Homo sapiens QNG1 (Queuosine 5'-phosphate N-glycosylase/hydrolase) (entries 1 to 277 of 555)

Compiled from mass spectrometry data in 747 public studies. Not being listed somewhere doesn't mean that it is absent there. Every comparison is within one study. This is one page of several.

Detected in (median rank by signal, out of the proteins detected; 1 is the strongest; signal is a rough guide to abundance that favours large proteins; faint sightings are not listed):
  femoral artery | rank 300 of 3600 (1 study)
  blood | rank 440 of 3400 (1 study)
  primary hepatocytes | rank 580 of 5400 (2 studies, 320 to 850)
  transplanted colon organoids | rank 920 of 4700 (1 study)
  DU145 cells | rank 1100 of 6200 (2 studies, 1000 to 1100)
  NCI-H660 cells | rank 1400 of 9500 (1 study)
  H460 cells | rank 1300 of 6500 (1 study)
  SNU-C5 cells (Homo sapiens with Escherichia coli) | rank 1500 of 9100 (1 study)
  nasal epithelium ALI culture | rank 1000 of 4300 (1 study)
  Ishikawa cells | rank 1200 of 5400 (2 studies, 690 to 1600)
  SK-MEL-2 cells | rank 1300 of 6600 (1 study)
  bone marrow plasma cells | rank 1200 of 5900 (1 study)
  MAST109 cells | rank 1500 of 8700 (1 study)
  nasal epithelium ALI culture (Homo sapiens with Severe acute respiratory syndrome coronavirus 2) | rank 1100 of 4300 (1 study)
  Huh7 cells (Homo sapiens with SARS coronavirus) | rank 1300 of 6500 (1 study)
  DAOY cells | rank 1400 of 7000 (1 study)
  PSN1 cells | rank 1500 of 8900 (1 study)
  pancreatic neuroendocrine neoplasm | rank 1400 of 7000 (1 study)
  patient-derived tumoroids | rank 1300 of 6600 (1 study)
  SNU-C5 cells | rank 1500 of 8000 (1 study)
  prostate tumor orthograft (Homo sapiens with Mus musculus) | rank 910 of 3000 (1 study)
  Panc 10.05 cells | rank 1200 of 5500 (1 study)
  cardiac organoids | rank 970 of 3400 (1 study)
  jejunal mucosa | rank 1400 of 6400 (1 study)
  cervical squamous cell carcinoma cells | rank 1400 of 6300 (1 study)
  Mast97 cells | rank 1600 of 8700 (1 study)
  jejunal enterocytes | rank 1400 of 6200 (1 study)
  T24 cells | rank 1500 of 7700 (2 studies, 1400 to 1700)
  U-87 MG cells | rank 1500 of 7400 (3 studies, 190 to 2700)
  Merkel cell carcinoma xenograft tumor (Homo sapiens with Mus musculus) | rank 1900 of 11000 (1 study)
  cartilage chondrocytes | rank 1000 of 3100 (1 study)
  medulloblastoma tumor | rank 1600 of 8300 (1 study)
  placenta barrier model | rank 1500 of 7000 (1 study)
  foreskin fibroblasts | rank 1600 of 7200 (1 study)
  A549 cells (Homo sapiens with Influenza A virus) | rank 1600 of 7100 (4 studies, 1300 to 2800)
  low-grade serous ovarian cancer cells | rank 1100 of 3400 (1 study)
  metastatic pancreatic ductal adenocarcinoma tumor | rank 1600 of 7000 (1 study)
  medulloblastoma | rank 1700 of 7700 (2 studies, 1600 to 1700)
  lens | rank 590 of 980 (1 study)
  LNCaP AI cells | rank 1600 of 6700 (1 study)
  AML cells | rank 1500 of 6200 (2 studies, 860 to 2100)
  adrenal gland | rank 1600 of 6900 (2 studies, 1500 to 1700)
  HepAD38 cells | rank 1300 of 4400 (1 study)
  SGBS preadipocytes | rank 1000 of 2600 (1 study)
  SH-SY5Y cells | rank 1700 of 7500 (13 studies, middle half 1500 to 1800)
  giant cell tumor of bone cells | rank 1700 of 7000 (1 study)
  substantia nigra | rank 1400 of 5200 (1 study)
  SW620 cells | rank 1700 of 6700 (4 studies, 1600 to 1700)
  prostate cancer cells | rank 2000 of 9600 (1 study)
  MKL-1 cells (Homo sapiens with Merkel cell polyomavirus) | rank 1300 of 3900 (1 study)
  articular chondrocytes | rank 1800 of 7200 (1 study)
  HT-29 cells | rank 1800 of 8000 (4 studies, 1600 to 2000)
  prostate cancer organoids | rank 1700 of 7100 (1 study)
  intestinal epithelial cell monolayers | rank 1500 of 5500 (1 study)
  upper respiratory tract swabs (Homo sapiens with Severe acute respiratory syndrome coronavirus 2) | rank 730 of 1200 (1 study)
  tear fluid | rank 1200 of 3100 (4 studies, 1100 to 1500)
  cultured adipocytes | rank 1600 of 6000 (1 study)
  intestinal organoid monolayers (Homo sapiens with microbial community) | rank 1700 of 6300 (1 study)
  HPAC cells | rank 1700 of 6100 (1 study)
  A549 cells (Homo sapiens with Simian adenovirus Y25 with Severe acute respiratory syndrome coronavirus 2) | rank 1700 of 6400 (1 study)
  kidney tubulointerstitium | rank 1800 of 6800 (1 study)
  SEM cells | rank 1900 of 8100 (1 study)
  A549 cells | rank 1700 of 6500 (23 studies, middle half 1500 to 2000)
  HCT-15 cells | rank 1600 of 5400 (1 study)
  HepG2 cells | rank 1800 of 6700 (17 studies, middle half 1300 to 2000)
  LM2 cells | rank 1900 of 7400 (1 study)
  jejunal enteroids | rank 1800 of 6700 (1 study)
  VL-17A cells | rank 1700 of 6100 (1 study)
  intestine | rank 1100 of 2600 (1 study)
  SiHa cells (Homo sapiens with Human papillomavirus type 16) | rank 1400 of 3900 (1 study)
  bronchoalveolar lavage fluid | rank 1000 of 2000 (3 studies, 820 to 1000)
  D283 Med cells | rank 2200 of 9600 (1 study)
  left ventricle myocardium | rank 1200 of 2800 (1 study)
  22Rv1 cells | rank 1800 of 6000 (5 studies, 1500 to 2200)
  A549 cells (Homo sapiens with Human adenovirus C serotype 5) | rank 1700 of 5600 (1 study)
  oocytes | rank 1000 of 1900 (1 study)
  KM12 cells | rank 1500 of 4300 (1 study)
  Ewing sarcoma cells | rank 2000 of 7300 (1 study)
  RKO cells | rank 1700 of 5200 (9 studies, middle half 1400 to 1900)
  choroid plexus organoids | rank 1900 of 6300 (1 study)
  lymphoma cell lines | rank 2300 of 9100 (1 study)
  macrophages | rank 1400 of 3600 (2 studies, 680 to 2200)
  IGROV1 cells | rank 1700 of 5200 (1 study)
  synovial membrane | rank 2000 of 7000 (1 study)
  BLM cells | rank 2100 of 7700 (1 study)
  H441 cells | rank 2100 of 7700 (2 studies)
  CA1 region of hippocampus | rank 1700 of 5300 (1 study)
  SaOS-2 cells | rank 1800 of 5400 (2 studies, 1200 to 2400)
  intermediate monocytes | rank 1600 of 4100 (1 study)
  olfactory mucosa | rank 1400 of 3300 (1 study)
  breast tumor | rank 1600 of 4500 (4 studies, 1400 to 1800)
  SW480 cells | rank 2200 of 7900 (5 studies, 1500 to 3800)
  enteroids | rank 2000 of 6300 (1 study)
  differentiated SH-SY5Y cells | rank 900 of 1300 (1 study)
  brainstem | rank 1600 of 4000 (1 study)
  high-grade glioma | rank 1700 of 4600 (1 study)
  thyroid | rank 1100 of 1900 (2 studies, 950 to 1200)
  breast | rank 2000 of 6600 (2 studies, 1400 to 2700)
  B cells | rank 1700 of 4900 (2 studies, 1300 to 2200)
  CD8+ T cells | rank 1300 of 2900 (1 study)
  carotid atherosclerotic plaque | rank 1700 of 4400 (1 study)
  SW48 cells | rank 1500 of 3400 (1 study)
  ovarian carcinoma | rank 1700 of 4400 (1 study)
  pancreatic β-like cell spheroids | rank 1200 of 2400 (1 study)
  hepatocytes | rank 1600 of 3800 (6 studies, 1500 to 3200)
  imBMEP-A cells | rank 1500 of 3500 (1 study)
  MelJuSo cells | rank 2100 of 6700 (1 study)
  sperm | rank 1800 of 5000 (5 studies, 1100 to 2300)
  HCCLM3 cells | rank 2000 of 5800 (1 study)
  T cells | rank 1600 of 4000 (5 studies, 1100 to 2600)
  subcutaneous adipose tissue | rank 1800 of 4800 (2 studies, 1400 to 2200)
  K562 cells | rank 2000 of 6000 (20 studies, middle half 1800 to 2500)
  LS174T cells | rank 2000 of 6000 (1 study)
  GP2d cells | rank 2100 of 6200 (1 study)
  HEK293 cells | rank 2200 of 6900 (33 studies, middle half 1900 to 3000)
  MDA-MB-231 cells | rank 2000 of 5700 (21 studies, middle half 1700 to 2400)
  OCI cells | rank 1400 of 2900 (1 study)
  OVCAR-8 cells | rank 2000 of 6000 (3 studies, 1500 to 3100)
  DLD-1 cells | rank 2000 of 5600 (6 studies, 1200 to 2400)
  JJN-3 cells | rank 2400 of 8400 (1 study)
  SNU-387 cells | rank 2100 of 6300 (2 studies, 1700 to 2500)
  lung | rank 2000 of 5800 (5 studies, 1300 to 2300)
  pancreatic stroma | rank 1900 of 5300 (1 study)
  kidney tubular epithelial cells | rank 2600 of 9200 (1 study)
  VCaP cells | rank 2300 of 7100 (1 study)
  HEK293T cells | rank 2000 of 5600 (38 studies, middle half 1400 to 2700)
  white matter | rank 1600 of 3600 (3 studies, 940 to 1900)
  semen | rank 1100 of 1800 (1 study)
  U2OS cells | rank 1900 of 5000 (18 studies, middle half 1700 to 2200)
  olfactory bulb | rank 1500 of 3000 (2 studies, 1200 to 1800)
  A549-hACE2 cells (Homo sapiens with Severe acute respiratory syndrome coronavirus 2) | rank 2200 of 6700 (1 study)
  KARPAS-45 cells | rank 1600 of 3400 (1 study)
  A549-hACE2 cells | rank 2200 of 6700 (1 study)
  lung adenocarcinoma cells | rank 2300 of 7100 (2 studies, 2200 to 2400)
  perirhinal cortex | rank 1900 of 4900 (1 study)
  NCI-H1975 cells | rank 2000 of 5500 (2 studies, 1800 to 2200)
  SUP-T1 cells | rank 1500 of 3100 (1 study)
  neuroblastoma cells | rank 1700 of 3800 (1 study)
  cerebellum | rank 1700 of 3700 (1 study)
  frontal cortex | rank 2000 of 5500 (2 studies, 1500 to 2600)
  trophectoderm-like cells | rank 2600 of 8600 (1 study)
  aortic smooth muscle cells | rank 2000 of 5300 (1 study)
  tumor | rank 2200 of 6200 (1 study)
  C3A cells | rank 1600 of 3400 (1 study)
  NCI-H2030 cells | rank 2100 of 5600 (2 studies, 1300 to 2900)
  HPB-ALL cells | rank 1600 of 3200 (1 study)
  MCF7-TR cells | rank 1600 of 3100 (1 study)
  NCI-H23 cells | rank 2100 of 5400 (2 studies, 810 to 3300)
  AsPC-1 cells | rank 2000 of 5300 (2 studies, 2000 to 2100)
  blood platelets | rank 1800 of 4100 (1 study)
  pancreatic tumor | rank 2500 of 8200 (2 studies, 2200 to 2900)
  NCI-H1568 cells | rank 2400 of 7200 (1 study)
  Huh7 cells | rank 2500 of 7600 (7 studies, 1600 to 4800)
  A-498 cells | rank 2400 of 7400 (1 study)
  BT-474 cells | rank 2200 of 6100 (3 studies, 1900 to 3100)
  ML-2 cells | rank 2200 of 5800 (1 study)
  3D bone model | rank 1600 of 3300 (1 study)
  medulla oblongata | rank 1500 of 2900 (1 study)
  colorectal cancer organoids | rank 2300 of 6300 (2 studies, 2100 to 2500)
  dermal fibroblasts | rank 2200 of 5800 (7 studies, 380 to 4000)
  mammary epithelial and breast cancer cell lines | rank 1900 of 4300 (1 study)
  H4 neuroglioma cells | rank 1700 of 3500 (1 study)
  small airway | rank 1500 of 2600 (1 study)
  heart | rank 1900 of 4200 (1 study)
  MCF-7 cells | rank 2100 of 5000 (25 studies, middle half 1700 to 2200)
  melanoma | rank 2500 of 7300 (3 studies, 2200 to 2600)
  dental pulp stem cells | rank 1900 of 4400 (1 study)
  entorhinal cortex | rank 2000 of 4800 (1 study)
  1BR3-hTERT cells | rank 2500 of 7400 (1 study)
  colorectal adenoma | rank 2100 of 5200 (2 studies, 1800 to 2400)
  hippocampus | rank 2000 of 4700 (2 studies, 1700 to 2300)
  liver | rank 2000 of 4900 (15 studies, middle half 1600 to 2300)
  seminal vesicle | rank 1200 of 1800 (1 study)
  BJ fibroblasts | rank 1500 of 2500 (1 study)
  bile | rank 1300 of 2000 (2 studies, 1300 to 1400)
  microglia | rank 2500 of 7200 (1 study)
  pleura | rank 2200 of 5500 (1 study)
  143B cells | rank 2000 of 4500 (1 study)
  gastric cancer cell lines | rank 2600 of 7500 (1 study)
  mesangial cells | rank 2400 of 6800 (1 study)
  A549-ACE2 cells (Homo sapiens with Severe acute respiratory syndrome coronavirus 2) | rank 2200 of 5700 (3 studies, 1400 to 2700)
  HaCaT cells | rank 2500 of 7100 (4 studies, 1700 to 2800)
  triple-negative breast cancer cells | rank 1400 of 2300 (1 study)
  synovial fibroblasts | rank 2300 of 6000 (1 study)
  MEL202 R625G-DEG cells | rank 2600 of 7900 (1 study)
  lentoid bodies | rank 2800 of 8700 (1 study)
  U1 cells (Homo sapiens with Human immunodeficiency virus 1) | rank 2400 of 6400 (1 study)
  Capan-2 cells | rank 2100 of 4900 (1 study)
  liver spheroids | rank 2300 of 5900 (1 study)
  coronary artery smooth muscle cells | rank 1900 of 4000 (1 study)
  A549-ACE2 cells | rank 2300 of 5700 (3 studies, 1700 to 2700)
  SK-N-BE(2) cells | rank 2400 of 6600 (2 studies)
  Panc-1 cells | rank 2400 of 6600 (5 studies, 1300 to 4000)
  cultured cancer cells | rank 2800 of 8300 (1 study)
  anterior lens capsule | rank 2200 of 5500 (1 study)
  CHME3 cells | rank 1900 of 3800 (1 study)
  embryonic stem cells | rank 2700 of 8100 (2 studies, 2300 to 3100)
  Mono-Mac-6 cells | rank 2400 of 6000 (1 study)
  trophoblast stem cells | rank 2200 of 5200 (2 studies, 1500 to 2900)
  Flp-In T-REx 293 cells | rank 2800 of 8300 (1 study)
  lymph node | rank 1400 of 2000 (1 study)
  HLE-B3 cells | rank 2100 of 4600 (1 study)
  liver metastasis | rank 2600 of 7000 (1 study)
  midbrain organoids | rank 2400 of 6300 (1 study)
  renal proximal tubular epithelial cells | rank 2700 of 7500 (1 study)
  SCaBER cells | rank 2300 of 5400 (1 study)
  mammary xenograft tumor (Homo sapiens with Mus musculus) | rank 2800 of 8300 (1 study)
  Caco-2 cells (Homo sapiens with Severe acute respiratory syndrome coronavirus 2) | rank 2200 of 5100 (4 studies, 800 to 3600)
  SK-N-BE(2) cells (Homo sapiens with Human alphaherpesvirus 3) | rank 2300 of 5600 (1 study)
  JeKo-1 cells | rank 2300 of 5500 (1 study)
  LNCaP cells | rank 2500 of 6400 (4 studies, 1800 to 3600)
  keratinocytes | rank 2100 of 4600 (2 studies, 1500 to 2700)
  SQ20B cells | rank 1800 of 3200 (1 study)
  bone marrow mesenchymal stromal cells | rank 2400 of 5800 (1 study)
  OCI-Ly1 cells | rank 2800 of 7900 (1 study)
  SK-OV-3 cells | rank 2200 of 4900 (2 studies, 2100 to 2300)
  ileum | rank 1900 of 3500 (1 study)
  ovarian clear cell carcinoma cells | rank 2500 of 6100 (1 study)
  Caco-2 cells | rank 2200 of 4900 (6 studies, 880 to 3500)
  ARPE-19 cells | rank 2500 of 6600 (2 studies, 2000 to 3100)
  ovarian tumor | rank 2700 of 7300 (3 studies, 2300 to 2900)
  LM3 cells | rank 2300 of 5300 (1 study)
  colon goblet cells | rank 2600 of 6800 (1 study)
  skin | rank 2200 of 4700 (5 studies, 1400 to 3000)
  CD4+ CAR-T cells | rank 2300 of 5100 (1 study)
  WaGa cells (Homo sapiens with Merkel cell polyomavirus) | rank 2000 of 4200 (1 study)
  MCF7 and T47D cells | rank 2700 of 7400 (1 study)
  metastatic tumor | rank 1400 of 2100 (1 study)
  renal proximal tubular epithelial cells (Homo sapiens with BK polyomavirus) | rank 2800 of 7500 (1 study)
  Huh-7 Lunet cells | rank 1700 of 2700 (1 study)
  skeletal muscle myotubes | rank 1900 of 3400 (2 studies, 1700 to 2000)
  A1847 cells | rank 2100 of 4400 (1 study)
  tumor pericytes | rank 2400 of 5600 (1 study)
  Jurkat cells | rank 2600 of 6700 (12 studies, middle half 2300 to 3000)
  exocrine pancreas parenchyma | rank 2500 of 5900 (1 study)
  MM6 cells | rank 2500 of 5900 (1 study)
  endothelial colony forming cells | rank 2900 of 8300 (1 study)
  BxPC-3 cells | rank 1900 of 3400 (2 studies)
  QBI-293 cells | rank 2700 of 7000 (1 study)
  QH cells | rank 1900 of 3500 (1 study)
  kidney | rank 2100 of 4200 (4 studies, 1200 to 2500)
  monocyte-derived macrophages | rank 2300 of 5000 (6 studies, 1200 to 2600)
  aortic valve | rank 2000 of 3800 (1 study)
  A431 cells | rank 2900 of 7900 (3 studies, 1900 to 4100)
  293T cells | rank 2400 of 5400 (2 studies, 1400 to 3400)
  pluripotent stem cells | rank 2500 of 5600 (1 study)
  H1792 cells | rank 1800 of 2900 (1 study)
  hepatocyte spheroids | rank 2000 of 3700 (1 study)
  limbal epithelial stem cells | rank 2100 of 4100 (1 study)
  testis | rank 2500 of 5700 (1 study)
  HCC1937 cells | rank 2100 of 4100 (1 study)
  colorectal tumor | rank 3000 of 8000 (2 studies, 2500 to 3500)
  skull | rank 2400 of 5100 (1 study)
  ACH-3P cells | rank 1700 of 2600 (1 study)
  mature monocyte-derived dendritic cells | rank 2100 of 3800 (1 study)
  monocytes (Homo sapiens with Zika virus) | rank 1800 of 2800 (1 study)
  meninges | rank 1900 of 3100 (1 study)
  Huh7 cells (Homo sapiens with MERS coronavirus) | rank 2800 of 6900 (1 study)
  A549-ACE2 cells (Homo sapiens with Severe acute respiratory syndrome-related coronavirus) | rank 2500 of 5700 (1 study)
  osteoblasts | rank 2800 of 7100 (1 study)
  MDA-MB-415 cells | rank 2200 of 4000 (1 study)
  valve interstitial cells | rank 3000 of 7600 (1 study)
  lung tumor | rank 2600 of 5800 (2 studies, 2200 to 3000)
  leukemic stem/progenitor cells | rank 3000 of 7800 (1 study)
  SW1710 cells | rank 1700 of 2500 (1 study)
  chronic lymphocytic leukemia cells | rank 2100 of 3800 (3 studies, 1700 to 2100)
  myotubes | rank 2400 of 4800 (1 study)
  MFM223 and MDA-MB-231 cells | rank 2800 of 6900 (1 study)
  MDA-MB-468 cells | rank 3200 of 8800 (2 studies, 1800 to 4600)
  pancreatic islets | rank 2300 of 4700 (3 studies, 1700 to 2800)
  MOLM-13 cells | rank 3000 of 7600 (2 studies, 2900 to 3100)
  PL45 cells | rank 1700 of 2500 (1 study)
  monocyte-derived mature dendritic cells | rank 2100 of 3900 (1 study)
  HaCaT cells (Homo sapiens with Human alphaherpesvirus 1) | rank 2600 of 5800 (1 study)
  mobilized peripheral blood CD34+ cells | rank 3100 of 8300 (1 study)
  tonsil | rank 2400 of 5000 (1 study)
  urothelial cells | rank 3000 of 7500 (1 study)